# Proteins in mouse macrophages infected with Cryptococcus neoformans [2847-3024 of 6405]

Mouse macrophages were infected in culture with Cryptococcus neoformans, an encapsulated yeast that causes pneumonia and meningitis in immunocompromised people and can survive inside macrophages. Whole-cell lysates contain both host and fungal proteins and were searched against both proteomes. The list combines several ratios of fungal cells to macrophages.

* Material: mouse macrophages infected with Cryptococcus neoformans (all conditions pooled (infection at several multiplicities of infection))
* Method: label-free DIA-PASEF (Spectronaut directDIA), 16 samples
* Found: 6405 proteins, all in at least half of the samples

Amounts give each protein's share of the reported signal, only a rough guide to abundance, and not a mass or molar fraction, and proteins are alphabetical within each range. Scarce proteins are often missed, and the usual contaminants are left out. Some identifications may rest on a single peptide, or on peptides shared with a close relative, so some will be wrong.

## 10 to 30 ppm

| gene | accession | description | matched species |
| --- | --- | --- | --- |
| Abhd14b | Q8VCR7 | Putative protein-lysine deacylase ABHD14B | Mus musculus |
| Abi3 | Q8BYZ1 | ABI gene family member 3 | Mus musculus |
| Acbd6 | Q9D061 | Acyl-CoA-binding domain-containing protein 6 | Mus musculus |
| Acox3 | Q9EPL9 | Peroxisomal acyl-coenzyme A oxidase 3 | Mus musculus |
| ADE2 | P0CQ36 | Phosphoribosylaminoimidazole carboxylase | Cryptococcus neoformans |
| Adissp | Q9D1K7 | Adipose-secreted signaling protein | Mus musculus |
| Adnp | Q9Z103 | Activity-dependent neuroprotector homeobox protein | Mus musculus |
| Akt1s1 | Q9D1F4 | Proline-rich AKT1 substrate 1 | Mus musculus |
| Alkbh3 | Q8K1E6 | Alpha-ketoglutarate-dependent dioxygenase alkB homolog 3 | Mus musculus |
| Ankrd13a | Q80UP5 | Ankyrin repeat domain-containing protein 13A | Mus musculus |
| Ankrd52 | Q8BTI7 | Serine/threonine-protein phosphatase 6 regulatory ankyrin repeat subunit C | Mus musculus |
| Ap1s1 | P61967 | AP-1 complex subunit sigma-1A | Mus musculus |
| Arhgap10 | Q6Y5D8 | Rho GTPase-activating protein 10 | Mus musculus |
| Armc1 | Q9D7A8 | Armadillo repeat-containing protein 1 | Mus musculus |
| Asap1 | Q9QWY8 | Arf-GAP with SH3 domain, ANK repeat and PH domain-containing protein 1 | Mus musculus |
| Atp6v1d | P57746 | V-type proton ATPase subunit D | Mus musculus |
| Aup1 | P70295 | Lipid droplet-regulating VLDL assembly factor AUP1 | Mus musculus |
| Aurkb | O70126 | Aurora kinase B | Mus musculus |
| Bacc1 | Q9DCT6 | BPTF-associated chromatin complex component 1 | Mus musculus |
| Bad | Q61337 | Bcl2-associated agonist of cell death | Mus musculus |
| Bckdk | O55028 | Branched-chain alpha-ketoacid dehydrogenase kinase | Mus musculus |
| Bloc1s4 | Q8VED2 | Biogenesis of lysosome-related organelles complex 1 subunit 4 | Mus musculus |
| Brd2 | Q7JJ13 | Bromodomain-containing protein 2 | Mus musculus |
| Brd4 | Q9ESU6 | Bromodomain-containing protein 4 | Mus musculus |
| Brix1 | Q9DCA5 | Ribosome biogenesis protein BRX1 homolog | Mus musculus |
| Cab39 | Q06138 | Calcium-binding protein 39 | Mus musculus |
| Capn2 | O08529 | Calpain-2 catalytic subunit | Mus musculus |
| Capns1 | O88456 | Calpain small subunit 1 | Mus musculus |
| Cbl | P22682 | E3 ubiquitin-protein ligase CBL | Mus musculus |
| Ccdc47 | Q9D024 | PAT complex subunit CCDC47 | Mus musculus |
| Cd180 | Q62192 | CD180 antigen | Mus musculus |
| Cd2bp2 | Q9CWK3 | CD2 antigen cytoplasmic tail-binding protein 2 | Mus musculus |
| Cenpv | Q9CXS4 | Centromere protein V | Mus musculus |
| Chadl | E9Q7T7 | Chondroadherin-like protein | Mus musculus |
| Chchd6 | Q91VN4 | MICOS complex subunit Mic25 | Mus musculus |
| Ciao2a | Q9DCL2 | Cytosolic iron-sulfur assembly component 2A | Mus musculus |
| CNA00250 | Q5KQ70 | 60s ribosomal protein l9, putative | Cryptococcus neoformans |
| CNA00780 | Q5KQ18 | Prohibitin | Cryptococcus neoformans |
| CNA04650 | Q5KP06 | Actin | Cryptococcus neoformans |
| CNA07650 | Q5KN57 | NADH:ubiquinone reductase (non-electrogenic) | Cryptococcus neoformans |
| CNB02200 | Q5KMC2 | RAN protein binding protein, putative | Cryptococcus neoformans |
| CNB03050 | Q5KM44 | Small nuclear ribonucleoprotein Sm D2 | Cryptococcus neoformans |
| CNB04310 | Q5KLR7 | Chaperone regulator, putative | Cryptococcus neoformans |
| CNB04710 | Q5KLM8 | Oxidoreductase, putative | Cryptococcus neoformans |
| CNC00700 | Q5KL56 | Ribosomal protein L37 | Cryptococcus neoformans |
| CNC03420 | Q5KKD1 | Elongation factor 1-beta (Ef-1-beta), putative | Cryptococcus neoformans |
| CNC04930 | Q5KJY4 | Obg-like ATPase 1 | Cryptococcus neoformans |
| CNC05580 | Q5KJR9 | Translation release factor, putative | Cryptococcus neoformans |
| CNC06280 | Q5KJK0 | EF-hand domain-containing protein | Cryptococcus neoformans |
| CND00040 | Q5KJA4 | Transketolase, putative | Cryptococcus neoformans |
| CND00700 | Q5KJ46 | Argininosuccinate synthase | Cryptococcus neoformans |
| CND01200 | Q5KIZ5 | homocitrate synthase | Cryptococcus neoformans |
| CND06280 | Q5KHJ3 | 40S ribosomal protein S28 | Cryptococcus neoformans |
| CNE00470 | Q5KHD0 | BHLH domain-containing protein | Cryptococcus neoformans |
| CNH01030 | Q5KCH4 | NADH dehydrogenase 10.5K chain, putative | Cryptococcus neoformans |
| CNH02200 | Q5KCT7 | Cytochrome c oxidase assembly protein subunit 17 | Cryptococcus neoformans |
| CNH03700 | Q5K920 | Glutamate decarboxylase | Cryptococcus neoformans |
| CNI00580 | Q5KC20 | Clathrin light chain | Cryptococcus neoformans |
| CNK00660 | Q5K9V2 | RAB small monomeric GTPase, putative | Cryptococcus neoformans |
| CNN00220 | Q5K7D6 | Glutathione peroxidase | Cryptococcus neoformans |
| Cog5 | Q8C0L8 | Conserved oligomeric Golgi complex subunit 5 | Mus musculus |
| Commd4 | Q9CQ02 | COMM domain-containing protein 4 | Mus musculus |
| Copg2 | Q9QXK3 | Coatomer subunit gamma-2 | Mus musculus |
| Cops5 | O35864 | COP9 signalosome complex subunit 5 | Mus musculus |
| Cops6 | O88545 | COP9 signalosome complex subunit 6 | Mus musculus |
| Coq4 | Q8BGB8 | Ubiquinone biosynthesis protein COQ4 homolog, mitochondrial | Mus musculus |
| CPR6 | P0CP80 | Peptidyl-prolyl cis-trans isomerase D | Cryptococcus neoformans |
| Creb1 | Q01147 | Cyclic AMP-responsive element-binding protein 1 | Mus musculus |
| Ctdspl2 | Q8BG15 | CTD small phosphatase-like protein 2 | Mus musculus |
| Cul3 | Q9JLV5 | Cullin-3 | Mus musculus |
| Cux1 | P53564 | Homeobox protein cut-like 1 | Mus musculus |
| Dcun1d1 | Q9QZ73 | DCN1-like protein 1 | Mus musculus |
| Derl1 | Q99J56 | Derlin-1 | Mus musculus |
| Dgkz | Q80UP3 | Diacylglycerol kinase zeta | Mus musculus |
| Dhx29 | Q6PGC1 | ATP-dependent RNA helicase DHX29 | Mus musculus |
| Dnajc10 | Q9DC23 | DnaJ homolog subfamily C member 10 | Mus musculus |
| Dok1 | P97465 | Docking protein 1 | Mus musculus |
| Ebp | P70245 | 3-beta-hydroxysteroid-Delta(8),Delta(7)-isomerase | Mus musculus |
| Ecsit | Q9QZH6 | Evolutionarily conserved signaling intermediate in Toll pathway, mitochondrial | Mus musculus |
| Eef1a2 | P62631 | Elongation factor 1-alpha 2 | Mus musculus |
| Ell | O08856 | RNA polymerase II elongation factor ELL | Mus musculus |
| Engase | Q8BX80 | Cytosolic endo-beta-N-acetylglucosaminidase | Mus musculus |
| Fam136a | Q9CR98 | Protein FAM136A | Mus musculus |
| Fbxo3 | Q9DC63 | F-box only protein 3 | Mus musculus |
| Fcho2 | Q3UQN2 | F-BAR domain only protein 2 | Mus musculus |
| Fhod1 | Q6P9Q4 | FH1/FH2 domain-containing protein 1 | Mus musculus |
| Gatb | Q99JT1 | Glutamyl-tRNA(Gln) amidotransferase subunit B, mitochondrial | Mus musculus |
| Glrx2 | Q923X4 | Glutaredoxin-2, mitochondrial | Mus musculus |
| Gmfg | Q9ERL7 | Glia maturation factor gamma | Mus musculus |
| Gtf3c5 | Q8R2T8 | General transcription factor 3C polypeptide 5 | Mus musculus |
| Helb | Q6NVF4 | DNA helicase B | Mus musculus |
| Hip1 | Q8VD75 | Huntingtin-interacting protein 1 | Mus musculus |
| Hmbs | P22907 | Porphobilinogen deaminase | Mus musculus |
| Hsdl1 | Q8BTX9 | Inactive hydroxysteroid dehydrogenase-like protein 1 | Mus musculus |
| Irf5 | P56477 | Interferon regulatory factor 5 | Mus musculus |
| Isoc2a | P85094 | Isochorismatase domain-containing protein 2A | Mus musculus |
| Itpr1 | P11881 | Inositol 1,4,5-trisphosphate-gated calcium channel ITPR1 | Mus musculus |
| Kcnab2 | P62482 | Voltage-gated potassium channel subunit beta-2 | Mus musculus |
| Kdm1a | Q6ZQ88 | Lysine-specific histone demethylase 1A | Mus musculus |
| Kmt2b | O08550 | Histone-lysine N-methyltransferase 2B | Mus musculus |
| Leo1 | Q5XJE5 | RNA polymerase-associated protein LEO1 | Mus musculus |
| Lhpp | Q9D7I5 | Phospholysine phosphohistidine inorganic pyrophosphate phosphatase | Mus musculus |
| Luc7l2 | Q7TNC4 | Putative RNA-binding protein Luc7-like 2 | Mus musculus |
| Map4k1 | P70218 | Mitogen-activated protein kinase kinase kinase kinase 1 | Mus musculus |
| Mbd3 | Q9Z2D8 | Methyl-CpG-binding domain protein 3 | Mus musculus |
| Mnat1 | P51949 | CDK-activating kinase assembly factor MAT1 | Mus musculus |
| Mndal | D0QMC3 | Myeloid cell nuclear differentiation antigen-like protein | Mus musculus |
| Mon2 | Q80TL7 | Protein MON2 homolog | Mus musculus |
| Mospd2 | Q9CWP6 | Motile sperm domain-containing protein 2 | Mus musculus |
| Mpdu1 | Q9R0Q9 | Mannose-P-dolichol utilization defect 1 protein | Mus musculus |
| Mrps2 | Q924T2 | Small ribosomal subunit protein uS2m | Mus musculus |
| Mycbp | Q9EQS3 | c-Myc-binding protein | Mus musculus |
| Naa10 | Q9QY36 | N-alpha-acetyltransferase 10 | Mus musculus |
| Nab1 | Q61122 | NGFI-A-binding protein 1 | Mus musculus |
| Nek7 | Q9ES74 | Serine/threonine-protein kinase Nek7 | Mus musculus |
| Nelfe | P19426 | Negative elongation factor E | Mus musculus |
| Nfs1 | Q9Z1J3 | Cysteine desulfurase | Mus musculus |
| Nmd3 | Q99L48 | 60S ribosomal export protein NMD3 | Mus musculus |
| Nrp2 | O35375 | Neuropilin-2 | Mus musculus |
| Opa1 | P58281 | Dynamin-like GTPase OPA1, mitochondrial | Mus musculus |
| Ovca2 | Q9D7E3 | Esterase OVCA2 | Mus musculus |
| Pald1 | P70261 | Paladin | Mus musculus |
| Papss1 | Q60967 | Bifunctional 3'-phosphoadenosine 5'-phosphosulfate synthase 1 | Mus musculus |
| Parp2 | O88554 | Poly [ADP-ribose] polymerase 2 | Mus musculus |
| Phf23 | Q8BSN5 | PHD finger protein 23 | Mus musculus |
| Plek | Q9JHK5 | Pleckstrin | Mus musculus |
| Pole4 | Q9CQ36 | DNA polymerase epsilon subunit 4 | Mus musculus |
| Ppp3r1 | Q63810 | Calcineurin subunit B type 1 | Mus musculus |
| Ppp4r2 | Q0VGB7 | Serine/threonine-protein phosphatase 4 regulatory subunit 2 | Mus musculus |
| Ppt1 | O88531 | Palmitoyl-protein thioesterase 1 | Mus musculus |
| Prl3b1 | P09586 | Prolactin-3B1 | Mus musculus |
| Prmt3 | Q922H1 | Protein arginine N-methyltransferase 3 | Mus musculus |
| PRP5 | P0CQ98 | Pre-mRNA-processing ATP-dependent RNA helicase PRP5 | Cryptococcus neoformans |
| Q9D937 | Q9D937 | Uncharacterized protein C11orf98 homolog | Mus musculus |
| Qrsl1 | Q9CZN8 | Glutamyl-tRNA(Gln) amidotransferase subunit A, mitochondrial | Mus musculus |
| Rabggtb | P53612 | Geranylgeranyl transferase type-2 subunit beta | Mus musculus |
| Rbm27 | Q5SFM8 | RNA-binding protein 27 | Mus musculus |
| Rbm47 | Q91WT8 | RNA-binding protein 47 | Mus musculus |
| Riox1 | Q9JJF3 | Ribosomal oxygenase 1 | Mus musculus |
| Rnaseh2a | Q9CWY8 | Ribonuclease H2 subunit A | Mus musculus |
| Rps6kb1 | Q8BSK8 | Ribosomal protein S6 kinase beta-1 | Mus musculus |
| Rpusd4 | Q9CWX4 | Pseudouridylate synthase RPUSD4, mitochondrial | Mus musculus |
| Rrp1 | P56183 | Ribosomal RNA processing protein 1 homolog A | Mus musculus |
| S100a11 | P50543 | Protein S100-A11 | Mus musculus |
| Sec24a | Q3U2P1 | Protein transport protein Sec24A | Mus musculus |
| Serpinb1a | Q9D154 | Leukocyte elastase inhibitor A | Mus musculus |
| Slc35b2 | Q91ZN5 | Adenosine 3'-phospho 5'-phosphosulfate transporter 1 | Mus musculus |
| Sltm | Q8CH25 | SAFB-like transcription modulator | Mus musculus |
| Snrpf | P62307 | Small nuclear ribonucleoprotein F | Mus musculus |
| Sptlc2 | P97363 | Serine palmitoyltransferase 2 | Mus musculus |
| Strip1 | Q8C079 | Striatin-interacting protein 1 | Mus musculus |
| Stxbp1 | O08599 | Syntaxin-binding protein 1 | Mus musculus |
| Tacc3 | Q9JJ11 | Transforming acidic coiled-coil-containing protein 3 | Mus musculus |
| Tango2 | P54797 | Transport and Golgi organization 2 homolog | Mus musculus |
| Tmem106a | Q8VC04 | Transmembrane protein 106A | Mus musculus |
| Tmem205 | Q91XE8 | Transmembrane protein 205 | Mus musculus |
| Tmem209 | Q8BRG8 | Transmembrane protein 209 | Mus musculus |
| Tmem230 | Q8CIB6 | Transmembrane protein 230 | Mus musculus |
| Tradd | Q3U0V2 | Tumor necrosis factor receptor type 1-associated DEATH domain protein | Mus musculus |
| Trim11 | Q99PQ2 | E3 ubiquitin-protein ligase TRIM11 | Mus musculus |
| Trmt5 | Q9D0C4 | tRNA (guanine(37)-N(1))-methyltransferase | Mus musculus |
| Trmt6 | Q8CE96 | tRNA (adenine(58)-N(1))-methyltransferase non-catalytic subunit TRM6 | Mus musculus |
| Trpv2 | Q9WTR1 | Transient receptor potential cation channel subfamily V member 2 | Mus musculus |
| Tsg101 | Q61187 | Tumor susceptibility gene 101 protein | Mus musculus |
| Tsnax | Q9QZE7 | Translin-associated protein X | Mus musculus |
| Ttc38 | A3KMP2 | Tetratricopeptide repeat protein 38 | Mus musculus |
| Txndc9 | Q9CQ79 | Thioredoxin domain-containing protein 9 | Mus musculus |
| Uba3 | Q8C878 | NEDD8-activating enzyme E1 catalytic subunit | Mus musculus |
| Ubash3b | Q8BGG7 | Ubiquitin-associated and SH3 domain-containing protein B | Mus musculus |
| Ube2q1 | Q7TSS2 | Ubiquitin-conjugating enzyme E2 Q1 | Mus musculus |
| Ubxn4 | Q8VCH8 | UBX domain-containing protein 4 | Mus musculus |
| Unc45a | Q99KD5 | Protein unc-45 homolog A | Mus musculus |
| Vps45 | P97390 | Vacuolar protein sorting-associated protein 45 | Mus musculus |
| Xpnpep3 | B7ZMP1 | Xaa-Pro aminopeptidase 3 | Mus musculus |
| Ykt6 | Q9CQW1 | Synaptobrevin homolog YKT6 | Mus musculus |
| Ythdf1 | P59326 | YTH domain-containing family protein 1 | Mus musculus |
| Zfand6 | Q9DCH6 | AN1-type zinc finger protein 6 | Mus musculus |
| Znf148 | Q61624 | Zinc finger protein 148 | Mus musculus |